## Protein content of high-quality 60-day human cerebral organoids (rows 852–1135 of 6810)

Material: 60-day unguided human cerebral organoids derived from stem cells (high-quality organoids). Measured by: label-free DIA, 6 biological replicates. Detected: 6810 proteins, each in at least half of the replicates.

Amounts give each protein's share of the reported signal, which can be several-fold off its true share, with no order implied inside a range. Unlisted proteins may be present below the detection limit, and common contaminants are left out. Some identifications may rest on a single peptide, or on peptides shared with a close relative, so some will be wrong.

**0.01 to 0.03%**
AARS1; AASDHPPT; ABAT; ABCE1; ABCF2; ACAA1; ACBD3; ACO1; ACOT7; ADAR; ADD1; ADRM1; ADSS2; AHSA1; AIMP1; AKR1A1.
ALDH3A2; ALDH6A1; ALDH9A1; AP1G1; AP2A2; AP2S1; APEH; APOO; APRT; ARF5; ARSK; ATAD3A; ATP2A2; ATP2B4; ATP5F1C; ATP5MF.
ATP6V1E1; BAZ1B; BLTP3A; BTBD17; BZW1; CAB39; CACYBP; CAD; CADM1; CAPN1; CBX5; CDK12; CDK2; CHD4; CIAPIN1; CLNS1A.
CMBL; COPB1; COPB2; COPG2; COPS4; CORO1A; CORO1C; COTL1; COX4I1; CSDE1; CTNNB1; CTNNBL1; CTSC; CTTN; CYLD; DDAH1.
DIABLO; DLD; DLST; DNAJA2; DNM1; DPCD; EBP; ECH1; ECI1; EEF1E1; EFHD2; EIF2S2; EIF3B; EIF3D; EIF3I; EIF3J.
EIF4H; EIF5; EIF6; ELOB; EMC3; EPB41L2; EPS15L1; ETF1; EZR; FABP1; FAF2; FAM98B; FDPS; FIP1L1; FLNB; FUCA1.
FXR1; G3BP1; G6PD; GAA; GABARAPL2; GALC; GALM; GATD1; GLRX3; GMDS; GNAQ; GNG2; GNPDA1; GOT1; GPC4; GSR.
GSTM3; GYS1; HAGH; HARS1; HEBP1; HNRNPF; HNRNPH2; HNRNPUL1; HSD17B10; HUWE1; IFT25; ILK; IPO7; IPO9; IRF2BPL; IRGQ.
IWS1; JPT2; KARS1; KCTD12; KIF23; KLC1; KPNA3; KPNA4; KPNA6; KRAS; KTN1; LARS1; LETM1; LIG3; LLGL1; LRRC57.
LSM3; LUC7L; LUC7L2; LYPLA1; MAP2K2; MAP2K6; MAP7D1; MCM4; MESD; MMAB; MOB1B; MOGS; MPDU1; MRPL15; MRPS34; MSI2.
MSMO1; MTDH; MVD; NDUFA11; NDUFA9; NDUFB10; NIF3L1; NSF; NUDT3; NUP93; OGA; P3H1; P4HA1; PAFAH1B2; PCCB; PDCD5.
PDCD6IP; PDS5B; PEA15; PFAS; PFDN1; PFDN2; PGM3; PGRMC2; PIGS; PIN1; PLD3; PLEC; PON2; PPP2R5D; PRCP; PRKAR2A.
PRPSAP2; PSMA2; PSMA3; PSMB5; PSMB6; PSMD14; PSMD7; PSMD8; PTGR1; PTK7; PTMS; QARS1; RAB14; RAB18; RAB7A; RBM4.
RBX1; RECQL; RFC5; RHOA; RNMT; RPL29; RPLP1; RPS15; RPS27L; RPS6KA3; RRM1; RTN1; SAFB; SAFB2; SAMM50; SAR1A.
SARM1; SCCPDH; SCD5; SDHB; SEC24C; SEC31A; SEC61B; SF1; SF3A1; SGSH; SH3GL1; SLC25A24; SLC3A2; SMARCA4; SMARCA5; SMARCC2.
SNRPD2; SNRPGP15; SNRPN; SNW1; SNX2; SNX6; SRP68; SRRT; SSR4; STT3A; STX7; SUGP1; TBCA; TFG; TMED2; TMX1.
TPM1; TPP1; TPR; TPT1; TRAP1; TTLL12; TXN2; TXNRD1; U2AF1; U2SURP; UBFD1; UBTF; UBXN1; UFM1; UGDH; UQCR11.
UQCRB; UROD; USP10; USP11; USP7; VAMP2; VAT1L; VCAN; VPS26A; WARS1; WNT8B; XPNPEP1.